== sdsl (L-serine ammonia-lyase) in Oreochromis niloticus [A0A669EQA8] ==

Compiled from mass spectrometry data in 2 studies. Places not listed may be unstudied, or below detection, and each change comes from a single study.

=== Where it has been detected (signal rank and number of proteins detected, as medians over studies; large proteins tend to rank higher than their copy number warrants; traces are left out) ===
  kidney; rank 390 of 1100 (1 study)
  sperm; rank 1500 of 2700 (1 study)

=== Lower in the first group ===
  32 °C vs 28 °C for 120 days [sperm of adult male Nile tilapia]: 2.2-fold (n=6)